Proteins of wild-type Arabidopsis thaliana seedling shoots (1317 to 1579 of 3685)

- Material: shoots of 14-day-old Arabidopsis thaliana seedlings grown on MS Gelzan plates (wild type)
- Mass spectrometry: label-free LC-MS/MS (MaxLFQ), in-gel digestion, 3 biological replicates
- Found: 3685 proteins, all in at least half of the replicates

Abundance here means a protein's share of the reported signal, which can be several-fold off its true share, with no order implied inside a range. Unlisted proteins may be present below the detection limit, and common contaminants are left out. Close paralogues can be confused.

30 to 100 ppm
- Probable acyl-activating enzyme 5, peroxisomal (AAE5)
- Protein ACTIVITY OF BC1 COMPLEX KINASE 3, chloroplastic (ABC1K3)
- ABC transporter G family member 36 (ABCG36)
- ABC transporter I family member 6, chloroplastic (ABCI6)
- Actin-depolymerizing factor 2 (ADF2)
- Disease resistance protein ADR2 (ADR2)
- Probable ADP-ribosylation factor GTPase-activating protein AGD8 (AGD8)
- Protein AIG2 B (AIG2B)
- Actin-interacting protein 1-2 (AIP1-2)
- Aminoaldehyde dehydrogenase ALDH10A8, chloroplastic (ALDH10A8)
- Aldehyde dehydrogenase family 2 member C4 (ALDH2C4)
- Methylmalonate-semialdehyde dehydrogenase [acylating], mitochondrial (ALDH6B2)
- AMP deaminase (AMPD)
- Annexin D2 (ANN2)
- AP-1 complex subunit mu-2 (AP1M2)
- Aminopeptidase P2 (APP2)
- Protein ACCUMULATION AND REPLICATION OF CHLOROPLASTS 6, chloroplastic (ARC6)
- Alpha-L-arabinofuranosidase 1 (ASD1)
- Aspartate aminotransferase 3, chloroplastic (ASP3)
- AT14A
- At1g04040/F21M11_2 (At1g04040)
- 3-hydroxyisobutyryl-CoA hydrolase-like protein 5 (At1g06550)
- At1g10590/F20B24_1 (At1g10590)
- transaldolase (At1g12230)
- T10F20.8 protein (At1g18070)
- Probable 3-beta-hydroxysteroid-Delta(8),Delta(7)-isomerase (At1g20050)
- Probable methyltransferase PMT2 (At1g26850)
- 50S ribosomal protein L34 (At1g29040)
- AP-4 complex subunit epsilon (At1g31730)
- Uncharacterized protein (At1g33810)
- Saccharopine dehydrogenase NADP binding domain-containing protein (At1g50450)
- Dihydrolipoyllysine-residue acetyltransferase component 3 of pyruvate dehydrogenase complex, mitochondrial (At1g54220)
- Expressed protein (At1g58270)
- Beta-ketoacyl-[acyl-carrier-protein] synthase III, chloroplastic (At1g62640)
- Alcohol dehydrogenase-like 4 (At1g64710)
- Eukaryotic translation initiation factor 2A (At1g73180)
- Nascent polypeptide-associated complex subunit beta (At1g73230)
- Pathogenesis-related protein 5 (At1g75040)
- Translation initiation factor IF-2 like protein (At1g76810)
- At1g77122 (At1g77122)
- Zinc finger CCCH domain-containing protein 17 (At2g02160)
- NADH dehydrogenase [ubiquinone] 1 alpha subcomplex subunit 9, mitochondrial (At2g20360)
- AFG1-like ATPase family protein (At2g25530)
- Tropinone reductase homolog At2g29340 (At2g29340)
- MGS-like domain-containing protein (At2g35040)
- Nucleusenvelope protein (At2g43630)
- Eukaryotic translation initiation factor 3 subunit M (At3g02200)
- At3g05625 (At3g05625)
- Rubisco methyltransferase family protein (At3g07670)
- ARM repeat superfamily protein (At3g08947)
- NADH dehydrogenase [ubiquinone] 1 alpha subcomplex subunit 6 (At3g12260)
- (thale cress) hypothetical protein (At3g12345)
- TRAF-like family protein (At3g20370)
- Alpha-mannosidase At3g26720 (At3g26720)
- AT3g27570/MMJ24_12 (At3g27570)
- Pyruvate kinase (At3g52990)
- Cystathionine beta-lyase, chloroplastic (At3g57050)
- TBCC domain-containing protein 1 (At3g57890)
- non-specific serine/threonine protein kinase (At3g63260)
- Thylakoid lumenal 19 kDa protein, chloroplastic (At3g63540)
- TolB protein-like protein (At4g01870)
- Oxidoreductase family protein (At4g17370)
- Berberine bridge enzyme-like 19 (At4g20830)
- At4g24330 (At4g24330)
- Rhodanese-like domain-containing protein 14, chloroplastic (At4g27700)
- AT4g30010/F6G3_40 (At4g30010)
- At4g33625 (At4g33625)
- Prolyl carboxypeptidase like protein (At4g36195)
- Acetamidase/Formamidase family protein (At4g37550)
- Phenylalanine--tRNA ligase alpha subunit, cytoplasmic (At4g39280)
- Haloacid dehalogenase-like hydrolase domain-containing protein At4g39970 (At4g39970)
- Putative ion channel POLLUX-like 1 (At5g02940)
- Translation factor GUF1 homolog, chloroplastic (At5g08650)
- Argininosuccinate lyase, chloroplastic (At5g10920)
- Probable inactive receptor kinase At5g16590 (At5g16590)
- Succinate--CoA ligase [ADP-forming] subunit alpha-2, mitochondrial (At5g23250)
- Probable mitochondrial saccharopine dehydrogenase-like oxidoreductase At5g39410 (At5g39410)
- Glucan endo-1,3-beta-glucosidase 10 (At5g42100)
- (thale cress) hypothetical protein (At5g44720)
- Uncharacterized protein At5g48480 (At5g48480)
- Probable protein phosphatase 2C 76 (At5g53140)
- Putative 4-hydroxy-4-methyl-2-oxoglutarate aldolase 3 (At5g56260)
- Pyruvate kinase (At5g63680)
- eukaryotic translation initiation factor 3G1 (ATEIF3G1)
- haem-binding protein 2, cytosolic heme (tetrapyrrole) binding protein 2 (AtHBP2)
- Splicing factor SF3a60 homolog (ATO)
- NADPH--cytochrome P450 reductase 1 (ATR1)
- NADPH--cytochrome P450 reductase 2 (ATR2)
- Beta-amylase 3, chloroplastic (BAM3)
- DExH-box ATP-dependent RNA helicase DExH12 (BRR2A)
- Serine/threonine-protein kinase BSK2 (BSK2)
- Basic transcription factor 3 (BTF3)
- Signal recognition particle 43 kDa protein, chloroplastic (CAO)
- CBS domain-containing protein CBSX2, chloroplastic (CBSX2)
- Protein COFACTOR ASSEMBLY OF COMPLEX C SUBUNIT B CCB1, chloroplastic (CCB1)
- Cinnamoyl-CoA reductase 1 (CCR1)
- T-complex protein 1 subunit beta (CCT2)
- embryo defective 1241, Chloroplast GrpE 1 (CGE1)
- Chloroplast GrpE 2 (CGE2)
- Cystathionine gamma-synthase 1, chloroplastic (CGS1)
- Alkaline/neutral invertase CINV1 (CINV1)
- Casein kinase II subunit alpha-4, chloroplastic (CKA4)
- Calcium-dependent lipid-binding protein (CLB)
- Clathrin light chain 2 (CLC2)
- 110 kDa U5 small nuclear ribonucleoprotein component CLO (CLO)
- Chaperone protein ClpD, chloroplastic (CLPD)
- ATP-dependent Clp protease proteolytic subunit 4, chloroplastic (CLPP4)
- Protein CHAPERONE-LIKE PROTEIN OF POR1, chloroplastic (CPP1)
- Cysteine-rich receptor-like protein kinase 2 (CRK2)
- Cysteine-rich repeat secretory protein 38 (CRRSP38)
- Probable carboxylesterase 4, mitochondrial (CXE4)
- Cyanate hydratase (CYN)
- Probable cytosolic oligopeptidase A (CYOP)
- Peptidyl-prolyl cis-trans isomerase CYP20-1 (CYP20-1)
- Peptidyl-prolyl cis-trans isomerase CYP37, chloroplastic (CYP37)
- Cytochrome P450 83A1 (CYP83A1)
- Cytochrome P450 84A1 (CYP84A1)
- 4-hydroxy-tetrahydrodipicolinate reductase 1, chloroplastic (DAPB1)
- DEFICIENT IN CUTIN FERULATE (DCF)
- BAHD acyltransferase DCR (DCR)
- Phospho-2-dehydro-3-deoxyheptonate aldolase 1, chloroplastic (DHS1)
- DJ-1 protein homolog F (DJ1F)
- Developmentally-regulated G-protein 3 (DRG3)
- Dynamin-2A (DRP2A)
- Very-long-chain enoyl-CoA reductase (ECR)
- Bifunctional 3-dehydroquinate dehydratase/shikimate dehydrogenase, chloroplastic (EMB3004)
- embryo defective 2738 (EngA-1)
- Protein EXORDIUM (EXO)
- sn-2 acyl-lipid omega-3 desaturase (ferredoxin), chloroplastic (FAD7)
- Ferrochelatase-2, chloroplastic (FC2)
- Peptidyl-prolyl cis-trans isomerase FKBP16-1, chloroplastic (FKBP16-1)
- Peptidyl-prolyl cis-trans isomerase FKBP20-2, chloroplastic (FKBP20-2)
- 6-phosphofructo-2-kinase/fructose-2,6-bisphosphatase (FKFBP)
- Farnesyl pyrophosphate synthase 1, mitochondrial (FPS1)
- ATP-dependent zinc metalloprotease FTSH 11, chloroplastic/mitochondrial (FTSH11)
- Glutamyl-tRNA(Gln) amidotransferase subunit A, chloroplastic/mitochondrial (GATA)
- Glutamyl-tRNA(Gln) amidotransferase subunit B, chloroplastic/mitochondrial (GATB)
- ATPase GET3A (GET3A)
- Glutathione hydrolase 3 (GGT3)
- Glutamine synthetase cytosolic isozyme 1-2 (GLN1-2)
- Probable phospholipid hydroperoxide glutathione peroxidase 6, mitochondrial (GPX6)
- 14-3-3-like protein GF14 nu (GRF7)
- Glutaredoxin-C2 (GRXC2)
- Glutathione S-transferase U17 (GSTU17)
- Histone deacetylase HDT3 (HDT3)
- Hydroxyproline O-arabinosyltransferase 1 (HPAT1)
- Heat shock protein 90-6, mitochondrial (HSP90-6)
- Isocitrate dehydrogenase [NAD] regulatory subunit 1, mitochondrial (IDH1)
- Indole-3-glycerol phosphate synthase, chloroplastic (IGPS)
- 3-isopropylmalate dehydrogenase 3, chloroplastic (IMDH3)
- 2-dehydro-3-deoxyphosphooctonate aldolase 1 (KDSA1)
- Photosystem I chlorophyll a/b-binding protein 5, chloroplastic (LHCA5)
- Leucine aminopeptidase (LKHA4)
- Protein mago nashi homolog (MAGO)
- Methylthioalkylmalate synthase 1, chloroplastic (MAM1)
- Methionine aminopeptidase 1B, chloroplastic (MAP1B)
- Methylcrotonoyl-CoA carboxylase subunit alpha, mitochondrial (MCCA)
- Mitochondrial Rho GTPase 1 (MIRO1)
- Mitogen-activated protein kinase 4 (MPK4)
- Mitogen-activated protein kinase 8 (MPK8)
- MA3 DOMAIN-CONTAINING TRANSLATION REGULATORY FACTOR 3 (MRF3)
- Protein MANNAN SYNTHESIS-RELATED 2 (MSR2)
- Peptide methionine sulfoxide reductase B1, chloroplastic (MSRB1)
- GDP-mannose 4,6 dehydratase 2 (MUR1)
- NAD-dependent malic enzyme 1, mitochondrial (NAD-ME1)
- Acetylglutamate kinase, chloroplastic (NAGK)
- Nucleosome assembly protein 1;1 (NAP1;1)
- Alternative NAD(P)H-ubiquinone oxidoreductase C1, chloroplastic/mitochondrial (NDC1)
- Cysteine desulfurase 1, chloroplastic (NFS2)
- Phosphoethanolamine N-methyltransferase 3 (NMT3)
- nodulin/glutamine synthase-like protein (NodGS)
- DNA-directed RNA polymerase II subunit RPB1 (NRPB1)
- DNA-directed RNA polymerases II, IV and V subunit 3 (NRPB3)
- Vesicle-fusing ATPase (NSF)
- Thiohydroximate-O-sulfate sulfur/sulfate-lyase (nitrile-forming) NSP5 (NSP5)
- Outer envelope pore protein 16-3, chloroplastic/mitochondrial (OEP163)
- Outer envelope pore protein 24B, chloroplastic (OEP24B)
- Outer envelope pore protein 37, chloroplastic (OEP37)
- 12-oxophytodienoate reductase 3 (OPR3)
- oxidation resistance 5 (OXR5)
- Proteasome subunit alpha type-6-B (PAA2)
- Serine/threonine-protein phosphatase 5 (PAPP5)
- Bifunctional aspartate aminotransferase and glutamate/aspartate-prephenate aminotransferase (PAT)
- Peptide deformylase 1A, chloroplastic/mitochondrial (PDF1A)
- Protein disulfide isomerase-like 1-2 (PDIL1-2)
- Sister chromatid cohesion protein PDS5 homolog C (PDS5C)
- Universal stress protein PHOS32 (PHOS32)
- Phosphatidylinositol 4-kinase alpha 1 (PI4KA1)
- Probable aquaporin PIP2-6 (PIP2-6)
- Plant intracellular Ras-group-related LRR protein 4 (PIRL4)
- Chloroplast processing peptidase (PLSP1)
- Protein arginine N-methyltransferase 1.5 (PMRT15)
- PsbP domain-containing protein 1, chloroplastic (PPD1)
- Pyruvate, phosphate dikinase 1, chloroplastic (PPDK)
- Ribose-phosphate pyrophosphokinase 5, chloroplastic (PRS5)
- Probable glucan 1,3-alpha-glucosidase (PSL5)
- plastid transcriptionally active 17 (PTAC17)
- PLASTID TRANSCRIPTIONALLY ACTIVE protein 6, chloroplastic (PTAC6)
- Pullulanase 1, chloroplastic (PU1)
- Mitochondrial uncoupling protein 1 (PUMP1)
- Tetratricopeptide repeat domain-containing protein PYG7, chloroplastic (PYG7)
- Riboflavin biosynthesis protein PYRR, chloroplastic (PYRR)
- Ras-related protein RABB1b (RABB1B)
- Ras-related protein RABH1b (RABH1B)
- RAN GTPase-activating protein 1 (RANGAP1)
- Ribokinase (RBSK)
- Red chlorophyll catabolite reductase, chloroplastic (RCCR)
- Probable cysteine protease RD21B (RD21B)
- Probable galactinol--sucrose galactosyltransferase 6 (RFS6)
- DEAD-box ATP-dependent RNA helicase 37 (RH37)
- Trifunctional UDP-glucose 4,6-dehydratase/UDP-4-keto-6-deoxy-D-glucose 3,5-epimerase/UDP-4-keto-L-rhamnose-reductase RHM3 (RHM3)
- Ribonuclease III domain-containing protein RNC1, chloroplastic (RNC1)
- U1 small nuclear ribonucleoprotein 70 kDa (RNU1)
- Large ribosomal subunit protein uL13c (RPL13)
- Large ribosomal subunit protein eL24z (RPL24A)
- Large ribosomal subunit protein bL28c (RPL28)
- 26S proteasome non-ATPase regulatory subunit 8 homolog A (RPN12A)
- Small ribosomal subunit protein eS25w (RPS25E)
- Small ribosomal subunit protein uS3x (RPS3C)
- Serine/arginine-rich splicing factor RS41 (RS41)
- Subtilisin-like protease SBT1.6 (SBT1.6)
- Subtilisin-like protease SBT1.7 (SBT1.7)
- Subtilisin-like protease SBT3.13 (SBT3.13)
- S1 domain-containing RBP (SDP)
- Protein transport protein SEC23 B (SEC23B)
- Protein transport protein SEC24 A (SEC24A)
- SELENOPROTEIN O (SELO)
- SH3 domain-containing protein 2 (SH3P2)
- Probable inactive shikimate kinase like 2, chloroplastic (SKL2)
- SKU5 similar 5 (sks5)
- Sucrose nonfermenting 4-like protein (SNF4)
- Paired amphipathic helix protein Sin3-like 2 (SNL2)
- Spermidine synthase 1 (SPDSYN1)
- Serine/threonine-protein kinase SRK2A (SRK2A)
- Probable starch synthase 4, chloroplastic/amyloplastic (SS4)
- SEC12-like protein 2 (STL2P)
- Syntaxin-22 (SYP22)
- TPLATE-associated SH3 domain containing protein (TASH3)
- Eukaryotic translation initiation factor 3 subunit D (TIF3D1)
- Eukaryotic translation initiation factor 3 subunit F (TIF3F1)
- Temperature-induced lipocalin-1 (TIL)
- TPLATE complex muniscin-like (TML)
- Serine/threonine-protein phosphatase PP1 isozyme 8 (TOPP8)
- Tryptophan synthase beta chain 1, chloroplastic (TSB1)
- Triphosphate tunnel metalloenzyme 3 (TTM3)
- Tubulin alpha-1 chain (TUBA1)
- Tubulin gamma-2 chain (TUBG2)
- Ubiquitin C-terminal hydrolase 12 (UBP12)
- Ubiquitin C-terminal hydrolase 13 (UBP13)
- Bifunctional UDP-glucose 4-epimerase and UDP-xylose 4-epimerase 1 (UGE1)
- UDP-glycosyltransferase 74C1 (UGT74C1)
- UDP-glycosyltransferase 75B1 (UGT75B1)
- UDP-glycosyltransferase 88A1 (UGT88A1)
- Uracil phosphoribosyltransferase, chloroplastic (UPP)
- Uroporphyrinogen-III synthase, chloroplastic (UROS)
- Ultraviolet-B receptor UVR8 (UVR8)
- UDP-glucuronic acid decarboxylase 3 (UXS3)
- Vesicle-associated membrane protein 721 (VAMP721)
- Enhancer of mRNA-decapping protein 4 (VCS)
- Myosin-1 (VIII-1)
- Inositol hexakisphosphate and diphosphoinositol-pentakisphosphate kinase VIP1 (VIP1)
- Villin-3 (VLN3)
- Xylulose kinase 2 (XK2)